HNRNPA3, Heterogeneous nuclear ribonucleoprotein A3, Homo sapiens (entries 1 to 271 of 1356)

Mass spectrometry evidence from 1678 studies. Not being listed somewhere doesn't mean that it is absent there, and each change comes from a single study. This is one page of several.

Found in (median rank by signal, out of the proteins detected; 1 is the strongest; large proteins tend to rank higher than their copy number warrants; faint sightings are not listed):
- OV231 cells  rank 11 of 7200 (1 study)
- neurons  rank 18 of 5800 (1 study)
- double-positive cells  rank 23 of 5800 (1 study)
- NBL-S cells  rank 21 of 3900 (1 study)
- COR-L24 cells  rank 32 of 8500 (1 study)
- OCI cells  rank 23 of 2900 (1 study)
- PEO1 cells  rank 35 of 6300 (1 study)
- TT cells  rank 44 of 8100 (1 study)
- astrocytes (Homo sapiens with Human immunodeficiency virus 1 with Severe acute respiratory syndrome coronavirus 2)  rank 37 of 5600 (1 study)
- SU.86.86 cells  rank 45 of 7900 (1 study)
- SEM cells  rank 46 of 8100 (1 study)
- OMM2.3 cells  rank 30 of 3300 (1 study)
- B-ALL cells  rank 23 of 1800 (1 study)
- telencephalic organoids  rank 44 of 5900 (1 study)
- ventricular zone  rank 30 of 2600 (1 study)
- neural progenitor cells  rank 45 of 5700 (5 studies, 33 to 140)
- pheochromocytoma cells  rank 37 of 3600 (1 study)
- NLF cells  rank 37 of 3600 (1 study)
- cortical plate  rank 32 of 2600 (1 study)
- 1411H cells  rank 30 of 2100 (1 study)
- Mast97 cells  rank 63 of 8700 (1 study)
- SK-MEL-147 cells  rank 61 of 8000 (1 study)
- BT40 cells  rank 48 of 4600 (1 study)
- KYSE-270 cells  rank 65 of 8300 (1 study)
- kidney organoids  rank 45 of 3800 (2 studies, 30 to 60)
- pluripotent stem cell-derived neurons  rank 47 of 4100 (1 study)
- spleen  rank 42 of 3200 (1 study)
- U1 cells (Homo sapiens with Human immunodeficiency virus 1)  rank 60 of 6400 (1 study)
- astrocytes (Homo sapiens with Severe acute respiratory syndrome coronavirus 2)  rank 56 of 5600 (1 study)
- OVCAR-3 cells  rank 65 of 7300 (3 studies, 9 to 170)
- thymus  rank 42 of 3100 (1 study)
- MAST109 cells  rank 71 of 8700 (1 study)
- SK-MEL-2 cells  rank 69 of 8000 (1 study)
- SCaBER cells  rank 58 of 5400 (1 study)
- RH36 cells  rank 52 of 4300 (1 study)
- neural stem cell spheroids  rank 42 of 2600 (1 study)
- proximal tubular epithelial cells  rank 66 of 6400 (1 study)
- KCNR cells  rank 78 of 8700 (1 study)
- MFM223 and MDA-MB-231 cells  rank 70 of 6900 (1 study)
- 451Lu cells  rank 53 of 4000 (1 study)
- ERα-CALUX cells  rank 59 of 4700 (1 study)
- LPS141 cells  rank 79 of 8200 (1 study)
- 293T cells (Homo sapiens with Severe acute respiratory syndrome coronavirus 2)  rank 76 of 7600 (1 study)
- AML blasts  rank 68 of 5800 (2 studies, 60 to 75)
- HEL92.1.7 cells  rank 68 of 5800 (1 study)
- iPSC-derived neurons  rank 74 of 6800 (6 studies, 31 to 220)
- Expi293F cells  rank 53 of 3400 (1 study)
- TIG-3 cells  rank 75 of 6700 (1 study)
- CD34+ hematopoietic stem/progenitor cells  rank 79 of 7000 (1 study)
- SH-SY5Y cells  rank 80 of 7100 (16 studies, middle half 56 to 160)
- PeTa cells  rank 58 of 3700 (1 study)
- naive T cells  rank 71 of 5400 (1 study)
- iPSC-derived podocytes  rank 57 of 3400 (1 study)
- HepAD38 cells  rank 65 of 4400 (1 study)
- BLM cells  rank 87 of 7700 (1 study)
- LS180 cells  rank 100 of 11000 (1 study)
- KARPAS-45 cells  rank 58 of 3400 (1 study)
- RS4;11 cells  rank 78 of 5800 (1 study)
- HSMM-C3 cells  rank 66 of 4100 (1 study)
- MM6 cells  rank 80 of 5900 (1 study)
- Huh7 cells (Homo sapiens with Severe acute respiratory syndrome coronavirus 2)  rank 80 of 5900 (2 studies, 68 to 93)
- HSB-2 cells  rank 61 of 3300 (1 study)
- OPM-2 cells  rank 97 of 8100 (1 study)
- 293T cells  rank 80 of 5400 (2 studies, 68 to 93)
- OV81.2 cells  rank 94 of 7200 (1 study)
- peripheral blood leukocytes  rank 72 of 4100 (1 study)
- CD34+ bone marrow cells  rank 73 of 4100 (1 study)
- CCRF-CEM cells  rank 69 of 3600 (1 study)
- PL-21 cells  rank 87 of 5700 (1 study)
- ALL-SIL cells  rank 66 of 3300 (1 study)
- LP-1 cells  rank 100 of 8100 (1 study)
- naive B cells  rank 66 of 3300 (2 studies, 53 to 80)
- acute myeloid leukemia cells  rank 76 of 4300 (1 study)
- KG-1a cells  rank 90 of 6000 (1 study)
- medulloblastoma  rank 100 of 7700 (2 studies, 44 to 160)
- frontal lobe  rank 64 of 3000 (1 study)
- SK-MEL-28 cells  rank 99 of 7000 (2 studies, 64 to 130)
- CuFi-5 cells  rank 72 of 3700 (1 study)
- iPSC-derived cardiac cells  rank 100 of 6800 (1 study)
- BeWo b30 cells  rank 77 of 4000 (1 study)
- Jurkat cells  rank 87 of 5000 (20 studies, middle half 64 to 200)
- NCI-H2030 cells  rank 99 of 6500 (2 studies, 65 to 130)
- CD4+CCR6+ T cells  rank 87 of 5000 (1 study)
- differentiated SH-SY5Y cells  rank 45 of 1300 (1 study)
- LGG275 astrocytoma cells  rank 90 of 5300 (1 study)
- Mono-Mac-6 cells  rank 96 of 6000 (1 study)
- C3A cells  rank 73 of 3400 (1 study)
- cultured cancer cells  rank 110 of 8300 (1 study)
- amniotic fluid cells  rank 65 of 2700 (1 study)
- SK-N-BE(2) cells (Homo sapiens with Human alphaherpesvirus 3)  rank 94 of 5600 (1 study)
- iPSC-derived midbrain progenitor cells  rank 100 of 6700 (1 study)
- memory T cells  rank 94 of 5500 (1 study)
- pericytes (Homo sapiens with Severe acute respiratory syndrome coronavirus 2)  rank 100 of 6500 (1 study)
- Hep3B2.1-7 cells  rank 100 of 6600 (1 study)
- gastric cancer cell lines  rank 110 of 7500 (1 study)
- Merkel cell carcinoma xenograft tumor (Homo sapiens with Mus musculus)  rank 130 of 11000 (1 study)
- HPB-ALL cells  rank 73 of 3200 (1 study)
- WaGa cells (Homo sapiens with Merkel cell polyomavirus)  rank 83 of 4200 (1 study)
- KG-1 cells  rank 100 of 6000 (1 study)
- SK-N-SH cells (Homo sapiens with West Nile virus)  rank 73 of 3200 (1 study)
- IMR-32 cells  rank 73 of 3200 (1 study)
- DKFZ-BT40 cells  rank 98 of 5600 (1 study)
- EOL-1 cells  rank 100 of 5900 (1 study)
- SK-N-SH cells (Homo sapiens with Japanese encephalitis virus)  rank 75 of 3200 (1 study)
- 1321N1 cells  rank 140 of 11000 (1 study)
- pluripotent stem cells  rank 100 of 5600 (1 study)
- dentate gyrus  rank 94 of 4900 (1 study)
- SK-N-SH cells  rank 78 of 3300 (1 study)
- peripheral blood AML blasts  rank 100 of 5500 (1 study)
- PEER cells  rank 79 of 3400 (1 study)
- SW48 cells  rank 79 of 3400 (1 study)
- fibroblasts (Homo sapiens with Human betaherpesvirus 5)  rank 110 of 6900 (1 study)
- HepG2 cells  rank 110 of 6000 (20 studies, middle half 62 to 200)
- HUVEC-CS cells  rank 110 of 5900 (1 study)
- liver sinusoidal endothelial cells  rank 120 of 6800 (1 study)
- peripheral blood leukemia cells  rank 100 of 5600 (3 studies, 79 to 130)
- C-28/I2 cells  rank 87 of 3800 (1 study)
- pericytes (Homo sapiens with Human immunodeficiency virus 1 with Severe acute respiratory syndrome coronavirus 2)  rank 110 of 6500 (1 study)
- RCC4 cells  rank 110 of 6300 (1 study)
- Calu-3 cells  rank 120 of 7400 (2 studies, 85 to 160)
- P12-ICHIKAWA cells  rank 82 of 3300 (1 study)
- PNT1A cells  rank 100 of 5300 (1 study)
- cerebral organoids  rank 100 of 5400 (9 studies, middle half 86 to 180)
- PLB-985 cells  rank 110 of 5900 (1 study)
- Huh7 cells (Homo sapiens with SARS coronavirus)  rank 120 of 6500 (1 study)
- induced pluripotent stem cells  rank 120 of 7000 (20 studies, middle half 74 to 290)
- LOUCY cells  rank 88 of 3600 (1 study)
- SIG-M5 cells  rank 110 of 5800 (1 study)
- RC-K8 cells  rank 130 of 7800 (1 study)
- HAP1 cells  rank 120 of 7000 (12 studies, middle half 82 to 250)
- pericytes  rank 120 of 6500 (1 study)
- RPMI-8226 cells  rank 100 of 4900 (3 studies, 42 to 140)
- MOLT-16 cells  rank 86 of 3400 (1 study)
- SK-HEP-1 cells  rank 90 of 3600 (1 study)
- LS174T cells  rank 100 of 4700 (2 studies, 90 to 120)
- OCI-AML3 cells  rank 99 of 4300 (3 studies, 42 to 190)
- colon cancer cells  rank 120 of 6100 (1 study)
- teratoma  rank 89 of 3400 (1 study)
- D283 Med cells  rank 150 of 9600 (1 study)
- breast cell lines  rank 75 of 2300 (1 study)
- prostate cancer cells  rank 130 of 7100 (3 studies, 120 to 600)
- pancreatic duct-like organoids  rank 110 of 5200 (2 studies, 96 to 130)
- craniopharyngioma  rank 94 of 3600 (1 study)
- Ewing sarcoma cells  rank 140 of 7300 (1 study)
- head and neck squamous cell carcinoma tumor  rank 150 of 9200 (1 study)
- U-937 cells  rank 110 of 4900 (7 studies, 36 to 460)
- EGI-1 cells  rank 120 of 5800 (1 study)
- LNCaP-abl cells  rank 69 of 1900 (1 study)
- cortical neurons  rank 74 of 2200 (1 study)
- NALM-6 cells  rank 140 of 8100 (1 study)
- patient-derived glioblastoma cells  rank 100 of 4100 (1 study)
- OCI-AML2 cells  rank 120 of 5200 (2 studies, 87 to 140)
- chronic lymphocytic leukemia cells  rank 99 of 3800 (3 studies, 76 to 600)
- K562 cells  rank 120 of 5900 (24 studies, middle half 77 to 280)
- umbilical cord blood  rank 75 of 2200 (1 study)
- intermediate monocytes  rank 100 of 4100 (1 study)
- Ramos cells  rank 110 of 4500 (5 studies, 78 to 560)
- trophectoderm-like cells  rank 150 of 8600 (1 study)
- SKM-1 cells  rank 120 of 6000 (1 study)
- SK-MEL-239 cells  rank 110 of 4700 (1 study)
- cortical organoids  rank 110 of 4800 (5 studies, 93 to 350)
- mature monocyte-derived dendritic cells (Homo sapiens with human herpesvirus 1)  rank 100 of 3800 (1 study)
- embryonic stem cells  rank 140 of 7100 (6 studies, 24 to 330)
- T2 cells  rank 110 of 4700 (1 study)
- Burkitt lymphoma tumor  rank 120 of 4900 (1 study)
- iPSC-derived cardiomyocytes  rank 120 of 4600 (8 studies, middle half 64 to 180)
- OCI-AML5 cells  rank 130 of 5900 (1 study)
- ECRF24 cells  rank 99 of 3300 (1 study)
- conventional CD4+ T cells  rank 94 of 3000 (1 study)
- mobilized peripheral blood CD34+ cells  rank 160 of 8300 (1 study)
- Huh7 cells (Homo sapiens with MERS coronavirus)  rank 140 of 6900 (1 study)
- MD55A3 cells  rank 150 of 7700 (1 study)
- SW480 and SW620 cells  rank 100 of 3700 (1 study)
- induced regulatory T cells  rank 100 of 3500 (1 study)
- ML-2 cells  rank 130 of 5800 (1 study)
- BxPC-3 cells  rank 100 of 3300 (3 studies, 100 to 140)
- JeKo-1 cells  rank 130 of 5500 (1 study)
- mammary epithelial and breast cancer cell lines  rank 120 of 4300 (1 study)
- Huh7 cells  rank 140 of 6500 (14 studies, middle half 94 to 180)
- SET-2 cells  rank 140 of 5900 (1 study)
- brain organoids (Homo sapiens with Oropouche virus)  rank 130 of 5200 (1 study)
- melanoma tumor  rank 93 of 2700 (1 study)
- iPSC-derived cardiomyocyte differentiation culture  rank 120 of 4400 (1 study)
- MKL-1 cells (Homo sapiens with Merkel cell polyomavirus)  rank 110 of 3900 (1 study)
- N/TERT-1 keratinocytes  rank 150 of 6900 (1 study)
- regulatory T cells  rank 100 of 3100 (1 study)
- Huh7 xenograft tumor (Homo sapiens with Mus musculus)  rank 120 of 4400 (1 study)
- KM12SM cells  rank 150 of 6700 (1 study)
- mature monocyte-derived dendritic cells  rank 110 of 3800 (1 study)
- HEK293 Flp-In cells  rank 170 of 8400 (1 study)
- monocyte-derived mature dendritic cells  rank 120 of 3900 (1 study)
- iPSC-derived myoblasts  rank 140 of 5700 (1 study)
- medulloblastoma tumor  rank 170 of 8300 (1 study)
- SD-1 cells  rank 140 of 5700 (1 study)
- KBM-7 cells  rank 160 of 7500 (1 study)
- cardiac organoids  rank 140 of 5200 (2 studies, 130 to 140)
- HMC3 cells  rank 170 of 8100 (2 studies, 35 to 300)
- monocyte-derived mature dendritic cells (Homo sapiens with Human alphaherpesvirus 2)  rank 120 of 3900 (1 study)
- THP-1 cells  rank 130 of 4400 (20 studies, middle half 80 to 160)
- CD8+ T cells  rank 92 of 2400 (4 studies, 64 to 370)
- monocyte-derived mature dendritic cells (Homo sapiens with Human alphaherpesvirus 1)  rank 120 of 3900 (1 study)
- HBLAK cells  rank 94 of 2400 (1 study)
- BT12 cells  rank 93 of 2400 (1 study)
- placental villi  rank 110 of 3200 (1 study)
- HEK293T cells  rank 130 of 4700 (50 studies, middle half 85 to 320)
- OECM-1 cells  rank 160 of 6700 (1 study)
- iPSC-derived skeletal muscle cells  rank 67 of 1200 (1 study)
- alveolar type 2 epithelial cells  rank 100 of 2600 (1 study)
- HSC-6 cells  rank 110 of 3200 (1 study)
- DKFZ-BT66 cells  rank 150 of 5700 (1 study)
- liver metastasis  rank 170 of 7000 (1 study)
- 143B cells  rank 130 of 4500 (1 study)
- metastatic pancreatic ductal adenocarcinoma tumor  rank 170 of 7000 (1 study)
- HCT116 cells  rank 140 of 5100 (34 studies, middle half 110 to 250)
- mature monocyte-derived dendritic cells (Homo sapiens with human herpesvirus 2)  rank 130 of 3800 (1 study)
- WPMY-1 cells  rank 110 of 3100 (1 study)
- SK-N-SH cells (Homo sapiens with Severe acute respiratory syndrome coronavirus 2)  rank 140 of 4600 (1 study)
- HT-1080 cells  rank 140 of 5000 (5 studies, 110 to 270)
- ACHN cells  rank 120 of 3400 (1 study)
- Caco-2 cells (Homo sapiens with Severe acute respiratory syndrome coronavirus 2)  rank 150 of 5100 (4 studies, 89 to 160)
- RD cells (Homo sapiens with Enterovirus A71)  rank 100 of 2600 (1 study)
- CHLA-266 cells  rank 110 of 2700 (1 study)
- CD3+ T cells  rank 120 of 3100 (1 study)
- iPSC-derived cardioids  rank 140 of 4600 (1 study)
- NT2 cells  rank 160 of 6100 (2 studies, 93 to 230)
- pancreatic cancer cells  rank 170 of 6300 (3 studies, 20 to 290)
- RKO cells  rank 150 of 5200 (9 studies, middle half 150 to 290)
- placental villi (Homo sapiens with Zika virus)  rank 120 of 3200 (1 study)
- midbrain organoids  rank 140 of 4400 (2 studies, 60 to 220)
- WM239A cells  rank 180 of 7200 (1 study)
- epidermis of skin equivalent  rank 130 of 3700 (1 study)
- chorionic villus  rank 55 of 680 (1 study)
- ovarian tumor  rank 180 of 7300 (3 studies, 130 to 200)
- T-REx-293 cells  rank 180 of 7100 (2 studies, 160 to 200)
- A549 cells (Homo sapiens with Human adenovirus C serotype 5)  rank 160 of 5600 (1 study)
- Ishikawa cells  rank 160 of 5400 (2 studies, 120 to 200)
- embryoid bodies  rank 180 of 7200 (1 study)
- RPTEC/TERT1 cells  rank 120 of 3300 (2 studies, 100 to 140)
- enteroids  rank 170 of 6300 (1 study)
- CD8+ T cell clones  rank 120 of 2800 (1 study)
- VM-Cub-1 cells  rank 110 of 2400 (1 study)
- MV4-11 cells  rank 170 of 6300 (6 studies, 70 to 1300)
- NCI-H838 cells  rank 120 of 3100 (1 study)
- NCI-H1650 cells  rank 130 of 3300 (1 study)
- HK-2 cells (Homo sapiens with Severe acute respiratory syndrome coronavirus 2)  rank 140 of 4300 (1 study)
- DLD-1 cells  rank 140 of 3800 (9 studies, middle half 99 to 190)
- N/TERT keratinocytes  rank 150 of 4700 (1 study)
- colon organoids  rank 130 of 3300 (3 studies, 120 to 1000)
- hESC-derived organoids  rank 190 of 7200 (1 study)
- MO3.13 cells  rank 96 of 1800 (4 studies, 29 to 120)
- SNU-423 cells  rank 180 of 6600 (1 study)
- NCI-H1975 cells  rank 170 of 5500 (2 studies, 160 to 170)
- H4 cells  rank 160 of 5100 (1 study)
- HMy2.C1R cells  rank 200 of 7700 (1 study)
- RD cells  rank 200 of 7700 (2 studies, 180 to 220)
- RMG-1 cells  rank 110 of 2500 (1 study)
- imBMEP-A cells  rank 140 of 3500 (1 study)
- MCF7 cells  rank 150 of 4100 (38 studies, middle half 96 to 300)
- HEK293 cells  rank 170 of 5300 (54 studies, middle half 94 to 290)
- UT-7 cells  rank 180 of 5900 (1 study)
- lung adenocarcinoma cells  rank 170 of 5600 (3 studies, 140 to 560)
- HEK293T cells (Homo sapiens with Severe acute respiratory syndrome coronavirus 2)  rank 170 of 5200 (1 study)
- A431/CCKBR cells  rank 140 of 3500 (1 study)
- NCI-H929 cells  rank 210 of 8500 (1 study)
- skeletal muscle organoids  rank 70 of 920 (1 study)
- BE(2)-C cells  rank 170 of 5400 (2 studies, 89 to 250)
- Kasumi-1 cells  rank 160 of 4500 (3 studies, 130 to 900)
- A549 cells (Homo sapiens with Influenza A virus)  rank 200 of 7100 (4 studies, 65 to 290)
- iPSC-derived astrocytes  rank 190 of 6800 (4 studies, 140 to 210)
- CD4+ T cells  rank 120 of 2700 (5 studies, 39 to 260)
- leukemic stem/progenitor cells  rank 210 of 7800 (1 study)